== Mgll, Monoglyceride lipase, Mus musculus ==

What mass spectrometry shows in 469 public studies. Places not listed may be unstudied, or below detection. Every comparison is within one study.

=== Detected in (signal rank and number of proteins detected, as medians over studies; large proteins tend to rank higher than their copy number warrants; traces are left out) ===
* gonadal white adipocytes | no. 25 of 7600 (1 study)
* gonadal adipose tissue | no. 66 of 6400 (1 study)
* subcutaneous adipose tissue | no. 110 of 6200 (2 studies, 39 to 180)
* visceral adipose tissue | no. 110 of 6300 (2 studies, 42 to 190)
* epididymal white adipose tissue | no. 110 of 4800 (5 studies, 5 to 360)
* gonadal white adipose tissue | no. 61 of 1000 (1 study)
* subcutaneous white adipose tissue | no. 170 of 6100 (3 studies, 110 to 170)
* heart endothelial cells | no. 80 of 820 (1 study)
* adipose tissue | no. 290 of 6500 (1 study)
* brown adipose tissue | no. 310 of 3800 (12 studies, middle half 270 to 450)
* skeletal muscle endothelial cells | no. 140 of 810 (1 study)
* liver-recruited macrophages | no. 380 of 4600 (1 study)
* liver sinusoidal endothelial cells | no. 470 of 6500 (1 study)
* corpus callosum | no. 430 of 5100 (2 studies, 240 to 620)
* liver endothelial cells | no. 490 of 4100 (1 study)
* glomerular endothelial cells | no. 490 of 4000 (1 study)
* hippocampal slice culture | no. 420 of 1800 (1 study)
* saliva | no. 520 of 2700 (1 study)
* nucleus accumbens | no. 630 of 3400 (2 studies, 520 to 730)
* paw skin | no. 910 of 6900 (2 studies, 580 to 1200)
* nucleus pulposus | no. 740 of 4300 (1 study)
* cortex | no. 680 of 3400 (4 studies, 520 to 1300)
* prefrontal cortex | no. 900 of 5600 (4 studies, 460 to 940)
* thoracic aorta | no. 1100 of 7900 (1 study)
* skin | no. 660 of 2600 (4 studies, 250 to 840)
* left ventricle | no. 930 of 4700 (6 studies, 770 to 1300)
* kidney glomerulus | no. 1300 of 8800 (1 study)
* right ventricle | no. 970 of 4800 (4 studies, 840 to 1200)
* forepaw | no. 600 of 1800 (1 study)
* hippocampus | no. 920 of 4100 (45 studies, middle half 770 to 1100)
* alveolar macrophages | no. 920 of 4000 (1 study)
* colon (Mus musculus with Citrobacter rodentium) | no. 1000 of 4700 (1 study)
* glomeruli | no. 1500 of 9700 (1 study)
* diaphragm | no. 1200 of 6100 (1 study)
* heart infarct border zone | no. 810 of 2900 (1 study)
* cerebral cortex | no. 1000 of 4800 (14 studies, middle half 690 to 1300)
* medial prefrontal cortex | no. 760 of 2400 (1 study)
* lung tumor | no. 1200 of 5500 (1 study)
* ear dermis | no. 690 of 2000 (1 study)
* stomach | no. 1400 of 7700 (3 studies, 1300 to 1500)
* dentate gyrus | no. 1000 of 3800 (2 studies, 670 to 1300)
* right atrium | no. 1200 of 5500 (2 studies, 1200 to 1300)
* sciatic nerve | no. 1200 of 5500 (6 studies, 580 to 1800)
* brain | no. 1100 of 4400 (43 studies, middle half 850 to 1500)
* cardiomyocytes | no. 720 of 1800 (3 studies, 550 to 2100)
* aorta | no. 1100 of 4000 (4 studies, 820 to 1200)
* bone marrow-derived dendritic cells | no. 880 of 2600 (1 study)
* soleus muscle | no. 1200 of 4500 (6 studies, 790 to 1400)
* bone marrow-derived dendritic cells (Mus musculus with Murine coronavirus) | no. 890 of 2600 (1 study)
* cerebellum | no. 1300 of 5700 (6 studies, 1100 to 1600)
* mammary xenograft tumor (Homo sapiens with Mus musculus) | no. 1600 of 8100 (1 study)
* thalamus | no. 1700 of 8800 (1 study)
* heart | no. 1100 of 3800 (30 studies, middle half 820 to 1300)
* heart left ventricle | no. 970 of 2900 (7 studies, 490 to 2000)
* rectus femoris muscle | no. 940 of 2700 (1 study)
* cecum | no. 1200 of 4200 (1 study)
* mixed forebrain culture | no. 1100 of 3300 (1 study)
* left atrium | no. 1400 of 5300 (2 studies, 1200 to 1600)
* reticulocytes | no. 860 of 2000 (1 study)
* liver | no. 1400 of 4900 (82 studies, middle half 1000 to 1700)
* sperm | no. 1300 of 4200 (3 studies, 800 to 1400)
* neural retina | no. 1600 of 6200 (2 studies, 1200 to 2100)
* frontal cortex | no. 1100 of 2800 (2 studies, 760 to 1400)
* bone marrow | no. 1800 of 7600 (2 studies, 1600 to 2100)
* aortic arch | no. 950 of 1900 (2 studies, 820 to 1100)
* hippocampal CA pyramidal cell layer | no. 1300 of 3800 (1 study)
* retina | no. 1500 of 4500 (12 studies, middle half 1200 to 1800)
* striatum | no. 1500 of 4700 (9 studies, middle half 960 to 2000)
* spleen | no. 1800 of 7000 (10 studies, middle half 1800 to 2400)
* back skin | no. 1300 of 3600 (1 study)
* skeletal muscle | no. 1300 of 3500 (14 studies, middle half 1200 to 1700)
* pancreatic ductal adenocarcinoma xenograft (Homo sapiens with Mus musculus) | no. 1200 of 2800 (1 study)
* hippocampal neurons | no. 1900 of 7300 (2 studies, 1600 to 2200)
* astrocytes | no. 1900 of 6800 (2 studies, 460 to 3300)
* cortico-hippocampal neurons | no. 1400 of 3800 (1 study)
* peripheral nerve | no. 1200 of 2900 (1 study)
* cornea | no. 780 of 1100 (1 study)
* aortic root | no. 1200 of 2400 (1 study)
* large intestine | no. 2000 of 7300 (1 study)
* glomerulus | no. 1700 of 5100 (4 studies, 1400 to 3200)
* Purkinje cells | no. 1300 of 2600 (1 study)
* dentate gyrus granule cell layer | no. 1500 of 3700 (1 study)
* dorsal root ganglion | no. 2200 of 7900 (3 studies, 2000 to 2400)
* hippocampal graft (Homo sapiens with Mus musculus) | no. 2200 of 7600 (1 study)
* podocytes | no. 1900 of 5500 (2 studies, 1700 to 2100)
* tibialis anterior muscle | no. 1400 of 3000 (1 study)
* muscle | no. 1500 of 3500 (2 studies, 1400 to 1700)
* back skin dermis | no. 1100 of 1900 (1 study)
* lung | no. 2000 of 5700 (18 studies, middle half 1600 to 2400)
* small intestine | no. 2000 of 6000 (2 studies, 1900 to 2200)
* quadriceps muscle | no. 1700 of 4200 (2 studies, 1000 to 2400)
* motor cortex | no. 1200 of 2100 (1 study)
* lung fibroblasts | no. 2200 of 7100 (1 study)
* hypothalamus | no. 2100 of 6200 (6 studies, 940 to 3000)
* pancreas | no. 2300 of 7400 (2 studies, 2300 to 2400)
* skeletal muscle fibers | no. 1200 of 1800 (1 study)
* ileum | no. 1700 of 3800 (2 studies, 1100 to 2400)
* gastrocnemius muscle | no. 1700 of 3800 (4 studies, 560 to 2400)
* thymus | no. 2600 of 7900 (2 studies, 1900 to 3300)
* proximal colon | no. 2300 of 5900 (1 study)
* colon | no. 1800 of 3900 (9 studies, middle half 1800 to 2200)
* olfactory bulb | no. 1700 of 3200 (2 studies, 960 to 2400)
* C2C12 myotubes | no. 1800 of 3600 (1 study)
* cortical GFP-negative cells | no. 2100 of 4700 (1 study)
* midbrain | no. 2300 of 5100 (1 study)
* spinal cord | no. 1900 of 3500 (3 studies, 1200 to 2300)
* superior mesenteric artery | no. 1600 of 2400 (1 study)
* kidney | no. 2400 of 5500 (20 studies, middle half 1900 to 2900)
* ventral tegmental area | no. 1800 of 3200 (1 study)
* brainstem | no. 2300 of 5000 (2 studies, 1400 to 3200)
* jejunum | no. 2900 of 7600 (2 studies, 2800 to 3100)
* distal colon | no. 2600 of 6000 (1 study)
* primary neurons | no. 3300 of 9200 (1 study)
* cultured hippocampal neurons | no. 2300 of 4400 (1 study)
* submandibular gland | no. 2200 of 3900 (1 study)
* hepatocytes | no. 2300 of 3900 (5 studies, 370 to 2800)
* microglia | no. 2900 of 6300 (7 studies, 2300 to 4300)
* cortical thymic epithelial cells | no. 2000 of 2900 (1 study)
* cancer-associated fibroblasts | no. 2700 of 5500 (1 study)
* forebrain excitatory neurons | no. 2500 of 4700 (1 study)
* forearm bone | no. 3000 of 6400 (1 study)
* brain endothelial cells | no. 2600 of 4900 (4 studies, 1800 to 2700)
* tendon | no. 2200 of 3600 (1 study)
* intestine | no. 3400 of 7800 (2 studies, 2600 to 4100)
* cortical cultures | no. 2500 of 4200 (1 study)
* femur | no. 3100 of 6200 (1 study)
* calvaria | no. 2700 of 4600 (1 study)
* muscle-tendon junction | no. 2300 of 3400 (1 study)
* pelvis | no. 3100 of 6100 (1 study)
* reprogrammed hepatocytes | no. 2600 of 3800 (1 study)
* pancreatic epithelial cells | no. 3000 of 5400 (1 study)
* bone marrow neutrophils | no. 2700 of 4200 (1 study)
* neuroblastoma tumor | no. 3800 of 8200 (2 studies, 3600 to 4100)
* pancreatic islets | no. 3200 of 5700 (2 studies)
* lung neutrophils | no. 2800 of 4200 (1 study)
* Hoxb8-derived macrophages | no. 2800 of 4300 (1 study)
* Th2 cells | no. 3700 of 7200 (2 studies, 3100 to 4400)
* cortical astrocytes | no. 3600 of 6500 (1 study)
* ovary | no. 3800 of 6900 (2 studies, 2500 to 5100)
* blood myeloid cells | no. 3800 of 6000 (1 study)
* kidney tubules | no. 4000 of 6600 (1 study)
* spinal cord stem cell cultures | no. 4300 of 7700 (1 study)
* colon epithelial cells | no. 4300 of 7700 (1 study)
* embryonic fibroblasts | no. 4000 of 6700 (3 studies, 2000 to 4100)
* forebrain | no. 4300 of 7600 (1 study)
* testis | no. 5100 of 9500 (2 studies, 3300 to 7000)
* round spermatids | no. 4500 of 7000 (1 study)
* cortical neurons | no. 5100 of 7700 (2 studies, 4300 to 5900)
* B16-F10 cells | no. 5100 of 7400 (1 study)

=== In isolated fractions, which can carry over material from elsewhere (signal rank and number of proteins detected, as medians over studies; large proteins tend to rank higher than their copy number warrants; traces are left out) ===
* gonadal white adipocytes, culture medium | no. 80 of 6900 (1 study)
* adipocytes, extracellular vesicles | no. 75 of 1800 (1 study)
* cerebral cortex, synaptoneurosomes | no. 340 of 8600 (1 study)
* brown adipose tissue, mitochondria | no. 250 of 1200 (5 studies, 130 to 950)
* heart, membranes | no. 650 of 4900 (1 study)
* cerebral cortex, synaptosomes | no. 800 of 6400 (2 studies, 730 to 860)
* liver, cytoplasm | no. 820 of 6600 (1 study)
* brain, synaptoneurosomes | no. 700 of 4300 (1 study)
* heart left ventricle, soluble fraction | no. 690 of 3800 (1 study)
* synaptosomes | no. 620 of 3000 (1 study)
* hippocampus, synaptosomes | no. 790 of 4900 (4 studies, 570 to 910)
* hippocampus, cytosol | no. 1000 of 7800 (1 study)
* frontal cortex, synaptosomes | no. 630 of 2800 (1 study)
* hippocampus, FACS-sorted mossy fiber synaptosomes | no. 590 of 2400 (1 study)
* heart, decellularized extracellular matrix | no. 650 of 2600 (1 study)
* prefrontal cortex, synaptic membranes | no. 710 of 3100 (1 study)
* cerebral cortex, cytosol | no. 1200 of 8200 (1 study)
* brain, synaptic vesicles | no. 790 of 3100 (1 study)
* retina, membranes | no. 940 of 4200 (1 study)
* brain and spinal cord, myelin | no. 980 of 4400 (1 study)
* liver, nuclear extract | no. 1200 of 6500 (1 study)
* liver, membranes | no. 960 of 3500 (1 study)
* brain, extracellular vesicles | no. 1000 of 3700 (1 study)
* lung, extracellular vesicles | no. 1000 of 3600 (1 study)
* brain, membranes | no. 1100 of 3900 (3 studies, 930 to 1100)
* brain microvessels, microvascular fragments | no. 1800 of 9100 (1 study)
* lung, nuclear extract | no. 1700 of 7400 (1 study)
* striatum, synaptosomes | no. 1800 of 7800 (1 study)
* kidney, nuclear extract | no. 1900 of 7200 (1 study)

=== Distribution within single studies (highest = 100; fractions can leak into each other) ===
* right ventricle 100, left ventricle 91, right atrium 50, left atrium 32
* liver 100, brain 72, kidney 36
* microglia 100, cultured microglia 11, BV-2 cells 2
* brain 100, liver 97, kidney 52
* gonadal adipose tissue 100, subcutaneous white adipose tissue 60, brain 7, skeletal muscle 6, down to liver 2
* paw skin 100, sciatic nerve 87, dorsal spinal cord 66, dorsal root ganglion 44

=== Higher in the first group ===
* aorta segments of adult male Ldlr-/- mice | angiotensin II infusion vs saline | 2.9x (n=48)
* B cells purified from lymph nodes of adult C57BL/6 mice | anti-IgM + IL-4 (40 h) vs naive | quantified only in IgM + IL-4 (n=3)
* brain of C57BL/6J mice | 4 weeks vs 1 week of age | 4x (n=9)
* mitochondria isolated from immortalized mouse brown adipocytes differentiated in culture | Mtch2 siRNA knockdown vs control siRNA | 1.5x (n=4)
* crude mitochondrial fraction from brown adipose tissue of adult mice | cold (6 °C) for 7 days vs thermoneutrality (30 °C) | 3x (n=3)
* brown adipose tissue of mice | 12 weeks high-fat diet vs chow diet, in wild type | 1.6x (n=4)
* brown adipose tissue of adult male C57BL/6J mice | diet-induced obesity (high-fat diet) vs normal chow control | 1.5x (n=6)
* gastrocnemius muscle of adult male mice | COX10 knockout vs wild type | 1.6x (n=3)
* Hoxb8-derived mouse macrophages | Borcs7 knockout vs vector control | 1.8x (n=8)
* kidney of adult male C57Bl6 mice | 30% caloric restriction vs ad libitum feeding, both with vehicle | 2.3x (n=5)
* kidney of C57BL/6J mice | 4 weeks vs 1 week of age | 2x (n=10)
* left ventricle of adult mice | high-fat diet, L-NAME and chronic hypoxia vs standard chow diet | 2.2x (n=5)
* liver of mice | Coasy ASO vs control ASO, both on CDAHFD | 1.8x (n=6)
* liver of adult C57BL/6 mice | NRF1 knockout vs control | 2.6x (n=12)
* liver of adult male C57BL/6J mice | high-fat diet vs normal chow diet | 1.6x (n=2)
* liver of C57BL/6J mice | 4 weeks vs 1 week of age | 1.7x (n=10)
* liver of Ldlr-deficient mice | high-fat diet vs regular chow diet, 6 months | 2.3x (n=6)
* cytoplasmic fraction of livers from 3-month-old C57BL/6 mice | p62 S351A knock-in vs p62 wild type, both with hepatocyte Atg7 knockout | 2.7x
* cytoplasmic fraction of livers from 3-month-old C57BL/6 mice | p62 T352A knock-in vs p62 wild type, both with hepatocyte Atg7 knockout | 2.5x
* liver of mice | high-fat diet vs low-fat diet | 1.6x (n=5)
* liver of mice | high-fat diet vs normal chow diet | 2.2x (n=8)
* quiescent primary lung fibroblasts from mice, grown to confluence in culture | 32 °C vs 37 °C, both in 350 mOsm/l medium | 1.3x (n=2)
* macrophages differentiated in culture from mouse Hoxb8 progenitors with M-CSF | LPS (100 ng/ml, 24 h) vs untrained | 1.7x (n=4)
* macrophages differentiated in culture from mouse Hoxb8 progenitors with M-CSF | poly(I:C) (10 µg/ml, 24 h) vs untrained | 1.6x (n=4)
* pancreatic islets of female mice | beta-cell Vps41 knockout vs floxed control | 1.9x (n=3)
* quadriceps muscle of young mice | voluntary wheel running vs sedentary, female mice at ZT16 | 1.6x (n=3)
* retina of dark-reared C57BL/6J mice at about postnatal day 37 | rd10 retinal degeneration vs wild type, both dark-reared | 3x (n=4)
* retinas of young adult C57BL/6J mice raised in the dark until P28 then in cyclic light | rd10 retinal degeneration vs wild type | 2.1x (n=6)
* pilocarpine-stimulated saliva of 8-week-old female C57BL/6J mice | Pou2f3 knockout vs wild type, females | 9.5x (n=8)
* subcutaneous white adipose tissue of adult male C57BL/6 mice | high-fat diet vs control diet | 2x (n=6)
* testis of 11-month-old male mice | human aromatase overexpression (AROM+) vs wild type | 2x (n=3)

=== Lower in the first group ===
* single pre-implantation mouse embryos | FOXO inhibitor vs none, both with L-carnitine under mTOR inhibitor for 5 days | quantified only in 5 d mTORi + carnitine (n=5)
* flow-sorted bone marrow neutrophils of adult mice | Candida albicans infection (5 days) vs PBS injection | 6x (n=3)
* crude mitochondrial fraction from brown adipose tissue of adult mice | cold (6 °C) for 24 h vs thermoneutrality (30 °C) | 2.2x (n=3)
* epididymal visceral white adipose tissue of mice | 8 weeks high-fat diet vs 8 weeks regular chow | 2x (n=5)
* epididymal visceral white adipose tissue of mice | 4 weeks high-fat diet then 4 weeks chow vs 8 weeks regular chow | 4.2x (n=5)
* medium conditioned for 24 h by gonadal white adipose tissue adipocytes from high-fat-diet-fed mice | medium from Atg7 knockout adipocytes vs medium from wild type adipocytes, both on high-fat diet | 2.2x (n=4)
* primary hepatocytes isolated from mouse liver, cultured | Lrrc58 siRNA A vs scramble siRNA | 1.5x (n=5)
* primary hepatocytes isolated from mouse liver, cultured | Lrrc58 siRNA B vs scramble siRNA | 1.6x (n=5)
* mitochondria isolated from liver of adult C3H/HeJ mice | DEN-induced tumor vs saline-treated liver | 3.1x (n=8)
* liver of C57BL/6N-background mice | Apc/Smad4 intestinal cancer cachexia vs wild-type littermates, females | 1.7x (n=2)
* liver of C57BL/6N-background mice | Apc/Smad4 intestinal cancer cachexia vs wild-type littermates, males | 1.6x (n=2)
* liver of BALB/c nude mice | SEKI melanoma xenograft cachexia vs tumour-free controls, females | 1.7x (n=2)
* liver of BALB/c nude mice | SEKI melanoma xenograft cachexia vs tumour-free controls, males | 1.7x (n=2)
* livers of adult female mice after 24 h fasting | hepatocyte Tsc1 knockout vs wild type | 1.5x (n=4)
* livers of adult female mice after 24 h fasting | hepatocyte Tsc1 knockout with RagA GTP vs wild type | 5.4x (n=4)
* liver of mice | liver-specific Lonp1 knockout vs wild type | 1.9x (n=3)
* liver of adult mice fed a high-fat, high-fructose, high-cholesterol (HFFC) diet | arachidonic acid-rich ARASCO oil diet vs standard HFFC diet, in Faah S268D knock-in mice | 1.8x (n=7)
* cytoplasmic fraction of livers from 3-month-old C57BL/6 mice | hepatocyte-specific Atg7 knockout vs control | 3.6x
* liver of mice | long-acting glucagon analogue vs vehicle, chow diet | 2.2x (n=4)
* liver of mice | treadmill exercise training vs sedentary, both on a high-fat diet | 1.6x (n=8)
* allograft tumors of mouse melanoma cells grown in C57BL/6 mice | Ndufs4 knockout vs non-targeting control | 4.3x (n=4)
* paw skin (dermis and epidermis) of C57BL/6J mice | 14-week-old vs 4-week-old females | 1.7x (n=4)
* right ventricle of mice | Pkp2 conditional knockout vs control | 1.4x (n=5)
* sorted male germ cells from mouse testis | round spermatids vs late diplotene spermatocytes | 1.6x (n=3)
* sciatic nerve of C57BL/6J mice | 14-week-old vs 4-week-old females | 1.6x (n=3)
* sciatic nerve of 4-week-old male mice | spared nerve injury vs sham surgery, 14 days after | 1.7x (n=6)
* back skin of adult mice | imiquimod with vehicle gel vs vehicle gel only | 2.6x (n=6)
* sorted male germ cells from mouse testis | zygotene vs leptotene spermatocytes | 3.5x (n=3)

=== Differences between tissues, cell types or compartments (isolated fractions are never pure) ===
* Mus musculus | brain capillary fraction vs whole brain lysate | 3.3x lower (n=4)
* Mus musculus | isolated brain endothelial cells vs full brain tissue | 3x lower (n=4)
* Mus musculus | GFP-positive interneurons vs GFP-negative cells, both sham | 3.1x lower (n=6)
* Mus musculus | dorsal spinal cord vs dorsal root ganglia | 1.5x higher (n=6)
* Mus musculus | kidney vs brain | 2x lower (n=2)
* Mus musculus nuclear extract | kidney vs liver, ZT4 | 1.8x lower (n=3)
* Mus musculus nuclear extract | kidney vs liver, ZT7 | 4.2x lower (n=3)
* Mus musculus nuclear extract | kidney vs liver, ZT10 | 2x lower (n=3)
* heart tissue of mice | left atrium vs left ventricle | 2.8x lower (n=3)
* Mus musculus | liver vs brain | 1.4x higher (n=2)
* Mus musculus nuclear extract | lung vs liver, ZT7 | 2x lower (n=3)
* Mus musculus nuclear extract | lung vs liver, ZT10 | 1.9x lower (n=3)
* Mus musculus | mesangial cells vs endothelial cells | 46x lower (n=5)
* Mus musculus | podocytes vs endothelial cells | 9.4x lower (n=5)
* heart tissue of mice | right atrium vs right ventricle | 1.8x lower (n=3)

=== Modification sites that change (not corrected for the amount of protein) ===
* S189 phosphorylation (O35678): cortex of 4-6 week-old mice | TrkC D240A;D242A knock-in vs wild type | 1.4x higher (n=4)